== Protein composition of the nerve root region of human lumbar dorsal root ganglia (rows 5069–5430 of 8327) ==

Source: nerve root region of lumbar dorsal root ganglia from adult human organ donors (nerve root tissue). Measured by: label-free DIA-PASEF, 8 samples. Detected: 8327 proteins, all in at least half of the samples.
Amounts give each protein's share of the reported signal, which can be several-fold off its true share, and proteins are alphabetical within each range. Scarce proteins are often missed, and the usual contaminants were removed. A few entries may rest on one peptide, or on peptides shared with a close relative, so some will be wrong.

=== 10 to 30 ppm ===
  AAAS (Aladin)
  ABCA5 (Cholesterol transporter ABCA5)
  ACKR1 (Atypical chemokine receptor 1)
  ACOX3 (Peroxisomal acyl-coenzyme A oxidase 3)
  ACTN2 (Alpha-actinin-2)
  ADA2 (Adenosine deaminase 2)
  ADAM22 (Disintegrin and metalloproteinase domain-containing protein 22)
  ADGRL3 (Adhesion G protein-coupled receptor L3)
  AFAP1L1 (Actin filament-associated protein 1-like 1)
  AGO3 (Protein argonaute-3)
  AKAP8L (A-kinase anchor protein 8-like)
  AKT1 (RAC-alpha serine/threonine-protein kinase)
  ALG12 (Dol-P-Man:Man(7)GlcNAc(2)-PP-Dol alpha-1,6-mannosyltransferase)
  AMT (Aminomethyltransferase, mitochondrial)
  ARHGAP12 (Rho GTPase-activating protein 12)
  ARHGAP44 (Rho GTPase-activating protein 44)
  ARHGAP6 (Rho GTPase-activating protein 6)
  ARHGEF11 (Rho guanine nucleotide exchange factor 11)
  ARMCX2 (Armadillo repeat-containing X-linked protein 2)
  ARRDC1 (Arrestin domain-containing protein 1)
  ARSL (Arylsulfatase L)
  ASAP1 (Arf-GAP with SH3 domain, ANK repeat and PH domain-containing protein 1)
  ATP6AP2 (Renin receptor)
  ATPAF2 (ATP synthase mitochondrial F1 complex assembly factor 2)
  ATRX (Transcriptional regulator ATRX)
  BAD (Bcl2-associated agonist of cell death)
  BAP18
  BARGIN (Bargin)
  BCAS2 (Pre-mRNA-splicing factor SPF27)
  BCAS3 (BCAS3 microtubule associated cell migration factor)
  BLOC1S5 (Biogenesis of lysosome-related organelles complex 1 subunit 5)
  BMP8A (Bone morphogenetic protein 8A)
  BOK (Bcl-2-related ovarian killer protein)
  BPI (Bactericidal permeability-increasing protein)
  BRI3BP (BRI3-binding protein)
  BRIX1 (Ribosome biogenesis protein BRX1 homolog)
  BRSK1 (Serine/threonine-protein kinase BRSK1)
  BTF3L4 (Transcription factor BTF3 homolog 4)
  C19orf12 (Protein C19orf12)
  C1QTNF3 (Complement C1q tumor necrosis factor-related protein 3)
  CDK6 (Cyclin-dependent kinase 6)
  CDK9 (Cyclin-dependent kinase 9)
  CDR2L (Cerebellar degeneration-related protein 2-like)
  CEP170B (Centrosomal protein of 170 kDa protein B)
  CERS5 (Ceramide synthase 5)
  CFHR2 (Complement factor H-related protein 2)
  CGGBP1 (CGG triplet repeat-binding protein 1)
  CHM (Rab proteins geranylgeranyltransferase component A 1)
  CHRDL1 (Chordin-like protein 1)
  CIAO2A (Cytosolic iron-sulfur assembly component 2A)
  CLEC16A (Protein CLEC16A)
  CLIP3 (CAP-Gly domain-containing linker protein 3)
  CLPX (ATP-dependent clpX-like chaperone, mitochondrial)
  CLVS2 (Clavesin-2)
  CMC2 (COX assembly mitochondrial protein 2 homolog)
  CMKLR1 (Chemerin-like receptor 1)
  CMTM6 (CKLF-like MARVEL transmembrane domain-containing protein 6)
  COG2 (Conserved oligomeric Golgi complex subunit 2)
  COG6 (Conserved oligomeric Golgi complex subunit 6)
  COG8 (Conserved oligomeric Golgi complex subunit 8)
  COL20A1 (Collagen alpha-1(XX) chain)
  COLGALT2 (Procollagen galactosyltransferase 2)
  COMMD3 (COMM domain-containing protein 3)
  COQ10B (Coenzyme Q-binding protein COQ10 homolog B, mitochondrial)
  COQ6 (Ubiquinone biosynthesis monooxygenase COQ6, mitochondrial)
  CRNKL1 (Crooked neck-like protein 1)
  CSNK1G2 (Casein kinase I isoform gamma-2)
  CTSC (Dipeptidyl peptidase 1)
  CUL7 (Cullin-7)
  CXorf38 (Uncharacterized protein CXorf38)
  CYLD (Ubiquitin carboxyl-terminal hydrolase CYLD)
  CYP2J2 (Cytochrome P450 2J2)
  CYP4B1 (Cytochrome P450 4B1)
  DAAM1 (Disheveled-associated activator of morphogenesis 1)
  DAP (Death-associated protein 1)
  DCAF1 (DDB1- and CUL4-associated factor 1)
  DCAF6 (DDB1- and CUL4-associated factor 6)
  DDX10 (Probable ATP-dependent RNA helicase DDX10)
  DDX19B (ATP-dependent RNA helicase DDX19B)
  DDX41 (Probable ATP-dependent RNA helicase DDX41)
  DDX47 (Probable ATP-dependent RNA helicase DDX47)
  DDX52 (Probable ATP-dependent RNA helicase DDX52)
  DEPTOR (DEP domain-containing mTOR-interacting protein)
  DHX29 (ATP-dependent RNA helicase DHX29)
  DHX38 (Pre-mRNA-splicing factor ATP-dependent RNA helicase PRP16)
  DMWD (Dystrophia myotonica WD repeat-containing protein)
  DMXL2 (DmX-like protein 2)
  DNMT1 (DNA (cytosine-5)-methyltransferase 1)
  DNTTIP2 (Deoxynucleotidyltransferase terminal-interacting protein 2)
  DPCD (Protein DPCD)
  DPY19L3 (Protein C-mannosyl-transferase DPY19L3)
  EGFL7 (Epidermal growth factor-like protein 7)
  EGR2 (E3 SUMO-protein ligase EGR2)
  ELAVL4 (ELAV-like protein 4)
  ELOVL1 (Very long chain fatty acid elongase 1)
  EOGT (EGF domain-specific O-linked N-acetylglucosamine transferase)
  EPHB3 (Ephrin type-B receptor 3)
  EPS8L2 (Epidermal growth factor receptor kinase substrate 8-like protein 2)
  ERGIC2 (Endoplasmic reticulum-Golgi intermediate compartment protein 2)
  EVI2B (Protein EVI2B)
  F3 (Tissue factor)
  FADS3 (Fatty acid desaturase 3)
  FAM169A (Soluble lamin-associated protein of 75 kDa)
  FAM171A1 (Protein FAM171A1)
  FAM174A (Membrane protein FAM174A)
  FER (Tyrosine-protein kinase Fer)
  FGFBP3 (Fibroblast growth factor-binding protein 3)
  FLAD1 (FAD synthase)
  FMN2 (Formin-2)
  FNBP1L (Formin-binding protein 1-like)
  FNDC3B (Fibronectin type III domain-containing protein 3B)
  FOXRED1 (FAD-dependent oxidoreductase domain-containing protein 1)
  FRMD3 (FERM domain-containing protein 3)
  FXN (Frataxin, mitochondrial)
  GALNS (N-acetylgalactosamine-6-sulfatase)
  GALNT1 (Polypeptide N-acetylgalactosaminyltransferase 1)
  GALNT7 (N-acetylgalactosaminyltransferase 7)
  GAS6 (Growth arrest-specific protein 6)
  GATAD2A (Transcriptional repressor p66-alpha)
  GBA2 (Non-lysosomal glucosylceramidase)
  GGACT (Gamma-glutamylaminecyclotransferase)
  GLT8D1 (Glycosyltransferase 8 domain-containing protein 1)
  GOLGA2 (Golgin subfamily A member 2)
  GOLIM4 (Golgi integral membrane protein 4)
  GPLD1 (Phosphatidylinositol-glycan-specific phospholipase D)
  GPN1 (GPN-loop GTPase 1)
  GPSM1 (G-protein-signaling modulator 1)
  GPT (Alanine aminotransferase 1)
  GRAMD1B (Protein Aster-B)
  GRAMD4 (GRAM domain-containing protein 4)
  GTF2A1 (Transcription initiation factor IIA subunit 1)
  GZMM (Granzyme M)
  HDAC6 (Protein deacetylase HDAC6)
  HID1 (Protein HID1)
  HLA-DMB (HLA class II histocompatibility antigen, DM beta chain)
  HMGN3 (High mobility group nucleosome-binding domain-containing protein 3)
  IDUA (Alpha-L-iduronidase)
  IFI30 (Gamma-interferon-inducible lysosomal thiol reductase)
  IFITM3 (Interferon-induced transmembrane protein 3)
  IGHV2-26 (Immunoglobulin heavy variable 2-26)
  IGKV1-12 (Immunoglobulin kappa variable 1-12)
  IGKV6-21 (Immunoglobulin kappa variable 6-21)
  INPP5K (Inositol polyphosphate 5-phosphatase K)
  INTS3 (Integrator complex subunit 3)
  IPO8 (Importin-8)
  ITFG1 (T-cell immunomodulatory protein)
  ITGAL (Integrin alpha-L)
  ITPKB (Inositol-trisphosphate 3-kinase B)
  JMJD7 (Bifunctional peptidase and (3S)-lysyl hydroxylase JMJD7)
  KALRN (Kalirin)
  KATNAL1 (Katanin p60 ATPase-containing subunit A-like 1)
  KDM3B (Lysine-specific demethylase 3B)
  KIF19 (Kinesin-like protein KIF19)
  KIF1B (Kinesin-like protein KIF1B)
  KLC4 (Kinesin light chain 4)
  LACC1 (Purine nucleoside phosphorylase LACC1)
  LARP4B (La-related protein 4B)
  LDB1 (LIM domain-binding protein 1)
  LGI4 (Leucine-rich repeat LGI family member 4)
  LRRC20 (Leucine-rich repeat-containing protein 20)
  MAD1L1 (Mitotic spindle assembly checkpoint protein MAD1)
  MAEA (E3 ubiquitin-protein transferase MAEA)
  MAFF (Transcription factor MafF)
  MAP2K7 (Dual specificity mitogen-activated protein kinase kinase 7)
  MAP3K11 (Mitogen-activated protein kinase kinase kinase 11)
  MAP3K7 (Mitogen-activated protein kinase kinase kinase 7)
  MARK3 (MAP/microtubule affinity-regulating kinase 3)
  MAST1 (Microtubule-associated serine/threonine-protein kinase 1)
  MAST2 (Microtubule-associated serine/threonine-protein kinase 2)
  MAX (Protein max)
  MBD1 (Methyl-CpG-binding domain protein 1)
  MCM7 (DNA replication licensing factor MCM7)
  MEMO1 (Protein MEMO1)
  MFSD1 (Lysosomal dipeptide transporter MFSD1)
  MGAT2 (Alpha-1,6-mannosyl-glycoprotein 2-beta-N-acetylglucosaminyltransferase)
  MGMT (Methylated-DNA--protein-cysteine methyltransferase)
  MICAL2 ([F-actin]-monooxygenase MICAL2)
  MIDEAS (Mitotic deacetylase-associated SANT domain protein)
  MINK1 (Misshapen-like kinase 1)
  MIPOL1 (Mirror-image polydactyly gene 1 protein)
  MITF (Microphthalmia-associated transcription factor)
  MMAA (Methylmalonic aciduria type A protein, mitochondrial)
  MOCS1 (Molybdenum cofactor biosynthesis protein 1)
  MORC2 (ATPase MORC2)
  MORF4L1 (Mortality factor 4-like protein 1)
  MRPL11 (Large ribosomal subunit protein uL11m)
  MRPL17 (Large ribosomal subunit protein bL17m)
  MRPL21 (Large ribosomal subunit protein bL21m)
  MRPL38 (Large ribosomal subunit protein mL38)
  MRPL40 (Large ribosomal subunit protein mL40)
  MRPS10 (Small ribosomal subunit protein uS10m)
  MRPS17 (Small ribosomal subunit protein uS17m)
  MRPS2 (Small ribosomal subunit protein uS2m)
  MSH3 (DNA mismatch repair protein Msh3)
  MSMO1 (Methylsterol monooxygenase 1)
  MSTO1 (Protein misato homolog 1)
  MT-CYB (Cytochrome b)
  MT-ND5 (NADH-ubiquinone oxidoreductase chain 5)
  MTHFS (5-formyltetrahydrofolate cyclo-ligase)
  MTMR1 (Phosphatidylinositol-3-phosphate phosphatase MTMR1)
  MTMR12 (Myotubularin-related protein 12)
  MTMR9 (Myotubularin-related protein 9)
  MYO1G (Unconventional myosin-Ig)
  NACC1 (Nucleus accumbens-associated protein 1)
  NECAB1 (N-terminal EF-hand calcium-binding protein 1)
  NIPBL (Nipped-B-like protein)
  NME7 (Nucleoside diphosphate kinase homolog 7)
  NMI (N-myc-interactor)
  NOTCH1 (Neurogenic locus notch homolog protein 1)
  NT5C3A (Cytosolic 5'-nucleotidase 3A)
  NUDT1 (Oxidized purine nucleoside triphosphate hydrolase)
  OCIAD2 (OCIA domain-containing protein 2)
  OGFRL1 (Opioid growth factor receptor-like protein 1)
  OPCML (Opioid-binding protein/cell adhesion molecule)
  OPHN1 (Oligophrenin-1)
  PAG1 (Phosphoprotein associated with glycosphingolipid-enriched microdomains 1)
  PALM3 (Paralemmin-3)
  PAM (Peptidyl-glycine alpha-amidating monooxygenase)
  PAPOLA (Poly(A) polymerase alpha)
  PARN (Poly(A)-specific ribonuclease PARN)
  PARP12 (Protein mono-ADP-ribosyltransferase PARP12)
  PAXBP1 (PAX3- and PAX7-binding protein 1)
  PBLD (Phenazine biosynthesis-like domain-containing protein)
  PCBP3 (Poly(rC)-binding protein 3)
  PCM1 (Pericentriolar material 1 protein)
  PDCD11 (Protein RRP5 homolog)
  PDE5A (cGMP-specific 3',5'-cyclic phosphodiesterase)
  PEDS1 (Plasmanylethanolamine desaturase 1)
  PELP1 (Proline-, glutamic acid- and leucine-rich protein 1)
  PEX5 (Peroxisomal targeting signal 1 receptor)
  PFDN1 (Prefoldin subunit 1)
  PGAP1 (GPI inositol-deacylase)
  PHKG2 (Phosphorylase b kinase gamma catalytic chain, liver/testis isoform)
  PHLPP1 (PH domain leucine-rich repeat-containing protein phosphatase 1)
  PHYHIP (Phytanoyl-CoA hydroxylase-interacting protein)
  PI4KB (Phosphatidylinositol 4-kinase beta)
  PIK3CD (Phosphatidylinositol 4,5-bisphosphate 3-kinase catalytic subunit delta isoform)
  PIP5K1C (Phosphatidylinositol 4-phosphate 5-kinase type-1 gamma)
  PLBD1 (Phospholipase B-like 1)
  PLD2 (Phospholipase D2)
  PLEKHM2 (Pleckstrin homology domain-containing family M member 2)
  PLXNA2 (Plexin-A2)
  POLR2H (DNA-directed RNA polymerases I, II, and III subunit RPABC3)
  POP7 (Ribonuclease P protein subunit p20)
  PPIL4 (Peptidyl-prolyl cis-trans isomerase-like 4)
  PPP1R14A (Protein phosphatase 1 regulatory subunit 14A)
  PPP4R3A (Serine/threonine-protein phosphatase 4 regulatory subunit 3A)
  PPP6R2 (Serine/threonine-protein phosphatase 6 regulatory subunit 2)
  PRIMPOL (DNA-directed primase/polymerase protein)
  PRKCE (Protein kinase C epsilon type)
  PRPF4 (U4/U6 small nuclear ribonucleoprotein Prp4)
  PTPN2 (Tyrosine-protein phosphatase non-receptor type 2)
  PTPRM (Receptor-type tyrosine-protein phosphatase mu)
  RAB24 (Ras-related protein Rab-24)
  RAB3B (Ras-related protein Rab-3B)
  RABGAP1L
  RADIL (Ras-associating and dilute domain-containing protein)
  RALGAPA1 (Ral GTPase-activating protein subunit alpha-1)
  RAVER1 (Ribonucleoprotein PTB-binding 1)
  RB1CC1 (RB1-inducible coiled-coil protein 1)
  RBBP5 (Retinoblastoma-binding protein 5)
  RBM28 (RNA-binding protein 28)
  RBM5 (RNA-binding protein 5)
  RCAN1 (Calcipressin-1)
  RCOR1 (REST corepressor 1)
  RDH13 (Retinol dehydrogenase 13)
  RETN (Resistin)
  RFC3 (Replication factor C subunit 3)
  RFC4 (Replication factor C subunit 4)
  RGPD3 (RanBP2-like and GRIP domain-containing protein 3)
  RINT1 (RAD50-interacting protein 1)
  RNASE4 (Ribonuclease 4)
  RNF181 (E3 ubiquitin-protein ligase RNF181)
  RNMT (mRNA cap guanine-N(7) methyltransferase)
  ROGDI (Protein rogdi homolog)
  RPAP3 (RNA polymerase II-associated protein 3)
  RPF2 (Ribosome production factor 2 homolog)
  RPH3A (Rabphilin-3A)
  RPS6KA6 (Ribosomal protein S6 kinase alpha-6)
  RUNDC3A (RUN domain-containing protein 3A)
  SCARA3 (Scavenger receptor class A member 3)
  SCGN (Secretagogin)
  SCRN3 (Secernin-3)
  SDAD1 (Protein SDA1 homolog)
  SENP3 (Sentrin-specific protease 3)
  SF3B4 (Splicing factor 3B subunit 4)
  SFRP5 (Secreted frizzled-related protein 5)
  SIRT3 (NAD-dependent protein deacetylase sirtuin-3, mitochondrial)
  SKAP2 (Src kinase-associated phosphoprotein 2)
  SLC22A18
  SLC25A19 (Mitochondrial thiamine pyrophosphate carrier)
  SLC2A5 (Solute carrier family 2, facilitated glucose transporter member 5)
  SLC33A1 (Acetyl-coenzyme A transporter 1)
  SLC66A2 (Solute carrier family 66 member 2)
  SLCO2B1 (Solute carrier organic anion transporter family member 2B1)
  SMAD5 (Mothers against decapentaplegic homolog 5)
  SMCO3 (Single-pass membrane and coiled-coil domain-containing protein 3)
  SMG9 (Nonsense-mediated mRNA decay factor SMG9)
  SNX33 (Sorting nexin-33)
  SNX8 (Sorting nexin-8)
  SPG7 (Mitochondrial inner membrane m-AAA protease component paraplegin)
  SPIN1 (Spindlin-1)
  SRBD1 (S1 RNA-binding domain-containing protein 1)
  SRPK2 (SRSF protein kinase 2)
  STARD7 (StAR-related lipid transfer protein 7, mitochondrial)
  STAT5B (Signal transducer and activator of transcription 5B)
  STK11IP (Serine/threonine-protein kinase 11-interacting protein)
  STK25 (Serine/threonine-protein kinase 25)
  STK4 (Serine/threonine-protein kinase 4)
  STRN4 (Striatin-4)
  SYMPK (Symplekin)
  SYN1 (Synapsin-1)
  SYNC (Syncoilin)
  SYT11 (Synaptotagmin-11)
  TAMM41 (Phosphatidate cytidylyltransferase, mitochondrial)
  TBC1D10B (TBC1 domain family member 10B)
  TBC1D7 (TBC1 domain family member 7)
  TBCK (TBC domain-containing protein kinase-like protein)
  TCAF1 (TRPM8 channel-associated factor 1)
  TEX2 (Testis-expressed protein 2)
  TFCP2 (Alpha-globin transcription factor CP2)
  TFIP11 (Tuftelin-interacting protein 11)
  TGFBR2 (TGF-beta receptor type-2)
  THUMPD3 (tRNA (guanine(6)-N(2))-methyltransferase THUMP3)
  TMEM209 (Transmembrane protein 209)
  TMEM41A (Transmembrane protein 41A)
  TMPPE (Transmembrane protein with metallophosphoesterase domain)
  TNFAIP2 (Tumor necrosis factor alpha-induced protein 2)
  TOM1L1 (TOM1-like protein 1)
  TPD52L1 (Tumor protein D53)
  TPMT (Thiopurine S-methyltransferase)
  TRIM16 (Tripartite motif-containing protein 16)
  TRIM38 (E3 ubiquitin-protein ligase TRIM38)
  TRIM67 (Tripartite motif-containing protein 67)
  TRIP11 (Thyroid receptor-interacting protein 11)
  TTC39B (Tetratricopeptide repeat protein 39B)
  TTC39C (Tetratricopeptide repeat protein 39C)
  TUSC2 (Tumor suppressor candidate 2)
  UBAP1 (Ubiquitin-associated protein 1)
  UBE2A (Ubiquitin-conjugating enzyme E2 A)
  UBE2G1 (Ubiquitin-conjugating enzyme E2 G1)
  UNC119B (Protein unc-119 homolog B)
  UPF2 (Regulator of nonsense transcripts 2)
  USF2 (Upstream stimulatory factor 2)
  USP24 (Ubiquitin carboxyl-terminal hydrolase 24)
  USP25 (Ubiquitin carboxyl-terminal hydrolase 25)
  USP9Y (Ubiquitin carboxyl-terminal hydrolase 9Y)
  UTP14A (U3 small nucleolar RNA-associated protein 14 homolog A)
  UVRAG (UV radiation resistance-associated gene protein)
  UXT (Protein UXT)
  VKORC1 (Vitamin K epoxide reductase complex subunit 1)
  VTI1A (Vesicle transport through interaction with t-SNAREs homolog 1A)
  WDR12 (Ribosome biogenesis protein WDR12)
  WRNIP1 (ATPase WRNIP1)
  YIF1A (Protein YIF1A)
  YIPF5 (Protein YIPF5)
  YME1L1 (ATP-dependent zinc metalloprotease YME1L1)
  YY1 (Transcriptional repressor protein YY1)
  ZC3HAV1L (Zinc finger CCCH-type antiviral protein 1-like)
  ZEB2 (Zinc finger E-box-binding homeobox 2)
  ZFYVE16 (Zinc finger FYVE domain-containing protein 16)
  ZNF598 (E3 ubiquitin-protein ligase ZNF598)